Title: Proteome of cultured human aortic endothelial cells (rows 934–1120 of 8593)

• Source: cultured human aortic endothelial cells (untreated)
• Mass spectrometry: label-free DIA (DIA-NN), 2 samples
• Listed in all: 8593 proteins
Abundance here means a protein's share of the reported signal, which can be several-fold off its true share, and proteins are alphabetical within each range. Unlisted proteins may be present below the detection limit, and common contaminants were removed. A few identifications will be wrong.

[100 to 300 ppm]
• ABCB7, Iron-sulfur clusters transporter ABCB7, mitochondrial [O75027]
• ABCE1, ATP-binding cassette sub-family E member 1 [P61221]
• ACOT9, Acyl-coenzyme A thioesterase 9, mitochondrial [Q9Y305]
• AHSA1, Activator of 90 kDa heat shock protein ATPase homolog 1 [O95433]
• ALDH6A1, Methylmalonate-semialdehyde/malonate-semialdehyde dehydrogenase [acylating], mitochondrial [Q02252]
• ALDH9A1, 4-trimethylaminobutyraldehyde dehydrogenase [P49189]
• ANXA11, Annexin A11 [P50995]
• ANXA4, Annexin A4 [P09525]
• ANXA7, Annexin A7 [P20073]
• ARL3, ADP-ribosylation factor-like protein 3 [P36405]
• ARL8B, ADP-ribosylation factor-like protein 8B [Q9NVJ2]
• ARSA, Arylsulfatase A [P15289]
• ATOX1, Copper transport protein ATOX1 [O00244]
• ATP5MJ, ATP synthase F(0) complex subunit j, mitochondrial [P56378]
• ATP6V1B2, V-type proton ATPase subunit B, brain isoform [P21281]
• BCLAF1, Bcl-2-associated transcription factor 1 [Q9NYF8]
• BLVRA, Biliverdin reductase A [P53004]
• BMPR2, Bone morphogenetic protein receptor type-2 [Q13873]
• BUB3, Mitotic checkpoint protein BUB3 [O43684]
• BZW2, eIF5-mimic protein 1 [Q9Y6E2]
• CARS1, Cysteine--tRNA ligase, cytoplasmic [P49589]
• CAST, Calpastatin [P20810]
• CBS, Cystathionine beta-synthase [P35520]
• CBX3, Chromobox protein homolog 3 [Q13185]
• CD55, Complement decay-accelerating factor [P08174]
• CDH13, Cadherin-13 [P55290]
• CLEC14A, C-type lectin domain family 14 member A [Q86T13]
• COLGALT1, Procollagen galactosyltransferase 1 [Q8NBJ5]
• COPE, Coatomer subunit epsilon [O14579]
• COPG1, Coatomer subunit gamma-1 [Q9Y678]
• CRK, Adapter molecule crk [P46108]
• CSK, Tyrosine-protein kinase CSK [P41240]
• CTSL, Procathepsin L [P07711]
• CUSTOS, Protein CUSTOS [Q96C57]
• CYC1, Cytochrome c1, heme protein, mitochondrial [P08574]
• DBNL, Drebrin-like protein [Q9UJU6]
• DCTN1, Dynactin subunit 1 [Q14203]
• DDAH2, Putative hydrolase DDAH2 [O95865]
• DDX23, Probable ATP-dependent RNA helicase DDX23 [Q9BUQ8]
• DNAJB11, DnaJ homolog subfamily B member 11 [Q9UBS4]
• DNAJC3, DnaJ homolog subfamily C member 3 [Q13217]
• DYNC1I2, Cytoplasmic dynein 1 intermediate chain 2 [Q13409]
• DYNLRB1, Dynein light chain roadblock-type 1 [Q9NP97]
• DYSF, Dysferlin [O75923]
• ECE1, Endothelin-converting enzyme 1 [P42892]
• ECPAS, Proteasome adapter and scaffold protein ECM29 [Q5VYK3]
• EDC3, Enhancer of mRNA-decapping protein 3 [Q96F86]
• EFTUD2, 116 kDa U5 small nuclear ribonucleoprotein component [Q15029]
• EIF3G, Eukaryotic translation initiation factor 3 subunit G [O75821]
• EIF3L, Eukaryotic translation initiation factor 3 subunit L [Q9Y262]
• EIF4G2, Eukaryotic translation initiation factor 4 gamma 2 [P78344]
• EIF5, Eukaryotic translation initiation factor 5 [P55010]
• ESAM, Endothelial cell-selective adhesion molecule [Q96AP7]
• FBN1, Fibrillin-1 [P35555]
• FH, Fumarate hydratase, mitochondrial [P07954]
• FIS1, Mitochondrial fission 1 protein [Q9Y3D6]
• FKBP4, Peptidyl-prolyl cis-trans isomerase FKBP4 [Q02790]
• FKBP9, Peptidyl-prolyl cis-trans isomerase FKBP9 [O95302]
• FXR1, RNA-binding protein FXR1 [P51114]
• GAA, Lysosomal alpha-glucosidase [P10253]
• GALK1, Galactokinase [P51570]
• GBA1, Lysosomal acid glucosylceramidase [P04062]
• GDI1, Rab GDP dissociation inhibitor alpha [P31150]
• GMPS, GMP synthase [glutamine-hydrolyzing] [P49915]
• GNA11, Guanine nucleotide-binding protein subunit alpha-11 [P29992]
• GPX8, Probable glutathione peroxidase 8 [Q8TED1]
• GRHPR, Glyoxylate reductase/hydroxypyruvate reductase [Q9UBQ7]
• GRPEL1, GrpE protein homolog 1, mitochondrial [Q9HAV7]
• GYG1, Glycogenin-1 [P46976]
• H1-0, Histone H1.0 [P07305]
• HMGB2, High mobility group protein B2 [P26583]
• HMGB3, High mobility group protein B3 [O15347]
• HPCAL1, Hippocalcin-like protein 1 [P37235]
• HPRT1, Hypoxanthine-guanine phosphoribosyltransferase [P00492]
• HSPH1, Heat shock protein 105 kDa [Q92598]
• ILK, Scaffold protein ILK [Q13418]
• IMMT, MICOS complex subunit MIC60 [Q16891]
• IPO4, Importin-4 [Q8TEX9]
• IPO7, Importin-7 [O95373]
• ISYNA1, Inositol-3-phosphate synthase 1 [Q9NPH2]
• KARS1, Lysine--tRNA ligase [Q15046]
• KIF2A, Kinesin-like protein KIF2A [O00139]
• KPNA2, Importin subunit alpha-1 [P52292]
• LGALS3, Galectin-3 [P17931]
• LMAN1, Protein ERGIC-53 [P49257]
• LPP, Lipoma-preferred partner [Q93052]
• LTBP1, Latent-transforming growth factor beta-binding protein 1 [Q14766]
• MAP2K1, Dual specificity mitogen-activated protein kinase kinase 1 [Q02750]
• MAPRE1, Microtubule-associated protein RP/EB family member 1 [Q15691]
• MCTS1, Malignant T-cell-amplified sequence 1 [Q9ULC4]
• MPDU1, Mannose-P-dolichol utilization defect 1 protein [O75352]
• MTCH2, Mitochondrial carrier homolog 2 [Q9Y6C9]
• MTDH, Protein LYRIC [Q86UE4]
• MYDGF, Myeloid-derived growth factor [Q969H8]
• MYH10, Myosin-10 [P35580]
• NACC1, Nucleus accumbens-associated protein 1 [Q96RE7]
• NASP, Nuclear autoantigenic sperm protein [P49321]
• NDC80, Kinetochore protein NDC80 homolog [O14777]
• NDUFA10, NADH dehydrogenase [ubiquinone] 1 alpha subcomplex subunit 10, mitochondrial [O95299]
• NDUFA8, NADH dehydrogenase [ubiquinone] 1 alpha subcomplex subunit 8 [P51970]
• NDUFB8, NADH dehydrogenase [ubiquinone] 1 beta subcomplex subunit 8, mitochondrial [O95169]
• NECAP2, Adaptin ear-binding coat-associated protein 2 [Q9NVZ3]
• NHP2, H/ACA ribonucleoprotein complex subunit 2 [Q9NX24]
• NSFL1C, NSFL1 cofactor p47 [Q9UNZ2]
• NUCB1, Nucleobindin-1 [Q02818]
• OAT, Ornithine aminotransferase, mitochondrial [P04181]
• OSTF1, Osteoclast-stimulating factor 1 [Q92882]
• PABPC4, Polyadenylate-binding protein 4 [Q13310]
• PALM2AKAP2, PALM2-AKAP2 fusion protein [Q9Y2D5]
• PCMT1, Protein-L-isoaspartate(D-aspartate) O-methyltransferase [P22061]
• PDHB, Pyruvate dehydrogenase E1 component subunit beta, mitochondrial [P11177]
• PDIA5, Protein disulfide-isomerase A5 [Q14554]
• PFAS, Phosphoribosylformylglycinamidine synthase [O15067]
• PFDN2, Prefoldin subunit 2 [Q9UHV9]
• PFN2, Profilin-2 [P35080]
• PGM2, Phosphopentomutase [Q96G03]
• PGM3, Phosphoacetylglucosamine mutase [O95394]
• PGRMC2, Membrane-associated progesterone receptor component 2 [O15173]
• PLOD3, Multifunctional procollagen lysine hydroxylase and glycosyltransferase LH3 [O60568]
• PLP2, Proteolipid protein 2 [Q04941]
• PLPBP, Pyridoxal phosphate homeostasis protein [O94903]
• POLR2B, DNA-directed RNA polymerase II subunit RPB2 [P30876]
• PON2, Serum paraoxonase/arylesterase 2 [Q15165]
• PPM1G, Protein phosphatase 1G [O15355]
• PPP1R18, Phostensin [Q6NYC8]
• PPP2R2A, Serine/threonine-protein phosphatase 2A 55 kDa regulatory subunit B alpha isoform [P63151]
• PRAF2, PRA1 family protein 2 [O60831]
• PRKACA/PRKACB, cAMP-dependent protein kinase catalytic subunit alpha [P17612]
• PRKAR1A, cAMP-dependent protein kinase type I-alpha regulatory subunit [P10644]
• PRMT5, Protein arginine N-methyltransferase 5 [O14744]
• PSMA2, Proteasome subunit alpha type-2 [P25787]
• PSMA4, Proteasome subunit alpha type-4 [P25789]
• PSMB3, Proteasome subunit beta type-3 [P49720]
• PSMB5, Proteasome subunit beta type-5 [P28074]
• PSMD14, 26S proteasome non-ATPase regulatory subunit 14 [O00487]
• PSMD3, 26S proteasome non-ATPase regulatory subunit 3 [O43242]
• PSMD4, 26S proteasome non-ATPase regulatory subunit 4 [P55036]
• PSME3, Proteasome activator complex subunit 3 [P61289]
• PSPC1, Paraspeckle component 1 [Q8WXF1]
• PTPA, Serine/threonine-protein phosphatase 2A activator [Q15257]
• PTTG1IP, Pituitary tumor-transforming gene 1 protein-interacting protein [P53801]
• QKI, KH domain-containing RNA-binding protein QKI [Q96PU8]
• RAB11B, Ras-related protein Rab-11B [Q15907]
• RASIP1, Ras-interacting protein 1 [Q5U651]
• RBM39, RNA-binding protein 39 [Q14498]
• RBM4B/RBM4, RNA-binding protein 4B [Q9BQ04]
• REEP5, Receptor expression-enhancing protein 5 [Q00765]
• RTF1, RNA polymerase-associated protein RTF1 homolog [Q92541]
• SARS1, Serine--tRNA ligase, cytoplasmic [P49591]
• SBDS, Ribosome maturation protein SBDS [Q9Y3A5]
• SDHB, Succinate dehydrogenase [ubiquinone] iron-sulfur subunit, mitochondrial [P21912]
• SELENOF, Selenoprotein F [O60613]
• SF1, Splicing factor 1 [Q15637]
• SF3B3, Splicing factor 3B subunit 3 [Q15393]
• SFXN1, Sideroflexin-1 [Q9H9B4]
• SFXN3, Sideroflexin-3 [Q9BWM7]
• SH3BGRL, Adapter SH3BGRL [O75368]
• SMS, Spermine synthase [P52788]
• SNRNP200, U5 small nuclear ribonucleoprotein 200 kDa helicase [O75643]
• SNRPC, U1 small nuclear ribonucleoprotein C [P09234]
• SNRPD1, Small nuclear ribonucleoprotein Sm D1 [P62314]
• SPCS3, Signal peptidase complex subunit 3 [P61009]
• SRRT, Serrate RNA effector molecule homolog [Q9BXP5]
• SRSF11, Serine/arginine-rich splicing factor 11 [Q05519]
• SSBP1, Single-stranded DNA-binding protein, mitochondrial [Q04837]
• STAT1, Signal transducer and activator of transcription 1-alpha/beta [P42224]
• STX7, Syntaxin-7 [O15400]
• SUCLG1, Succinate--CoA ligase [ADP/GDP-forming] subunit alpha, mitochondrial [P53597]
• SUMO1, Small ubiquitin-related modifier 1 [P63165]
• SWAP70, Switch-associated protein 70 [Q9UH65]
• TARDBP, TAR DNA-binding protein 43 [Q13148]
• TAX1BP3, Tax1-binding protein 3 [O14907]
• TFRC, Transferrin receptor protein 1 [P02786]
• TINAGL1, Tubulointerstitial nephritis antigen-like [Q9GZM7]
• TJP2, Tight junction protein 2 [Q9UDY2]
• TM9SF3, Transmembrane 9 superfamily member 3 [Q9HD45]
• TMA7, Translation machinery-associated protein 7 [Q9Y2S6]
• TMEM43, Transmembrane protein 43 [Q9BTV4]
• TOP1, DNA topoisomerase 1 [P11387]
• TP53I3, Quinone oxidoreductase PIG3 [Q53FA7]
• TRA2B, Transformer-2 protein homolog beta [P62995]
• UBE2V2, Ubiquitin-conjugating enzyme E2 variant 2 [Q15819]
• UFC1, Ubiquitin-fold modifier-conjugating enzyme 1 [Q9Y3C8]
• UGGT1, UDP-glucose:glycoprotein glucosyltransferase 1 [Q9NYU2]
• USO1, General vesicular transport factor p115 [O60763]
• USP14, Ubiquitin carboxyl-terminal hydrolase 14 [P54578]
• XRN1, 5'-3' exoribonuclease 1 [Q8IZH2]